Title: livG (High-affinity branched-chain amino acid transport ATP-binding protein LivG) in Escherichia coli [P0A9S7]

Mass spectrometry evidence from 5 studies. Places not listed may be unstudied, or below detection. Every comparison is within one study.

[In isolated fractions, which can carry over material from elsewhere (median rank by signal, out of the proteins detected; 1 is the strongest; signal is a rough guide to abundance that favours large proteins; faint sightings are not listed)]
  cultured cells, insoluble fraction; no. 150 of 2100 (1 study)
  cultured cells, membranes; no. 200 of 1300 (1 study)
  cultured cells, protein aggregates; no. 400 of 2400 (1 study)

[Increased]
  Escherichia coli K-12 MG1655 cells grown in MOPS glucose minimal medium; aerobic vs anaerobic growth, wild type: 1.8x (n=3)

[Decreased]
  Escherichia coli K-12 cells; norvaline added vs no addition, editing-deficient IleRS with clpB deletion: 3.7x (n=4)
  Escherichia coli K-12 cells; norvaline added vs no addition, editing-deficient IleRS: 3.4x (n=4)
  Escherichia coli BW25113 cells grown in M9 minimal medium; argR deletion vs wild type, both in glucose: 1.8x (n=3)
  Escherichia coli BW25113 cells grown in M9 minimal medium; glucose plus casamino acids vs glucose only, wild type: quantified only in WT glucose (n=3)
  Escherichia coli BW25113 cells grown in M9 minimal medium; glucose plus casamino acids vs glucose only, argR deletion: quantified only in argR glucose (n=3)
  Escherichia coli cells grown in M9 minimal medium; strain LY177 vs strain BW25113, both in glucose: 2.1x (n=3)
  soluble fraction of E. coli delta metC cells grown in minimal medium to stationary phase; Resc4 expression vs natural metC expression: 4x (n=3)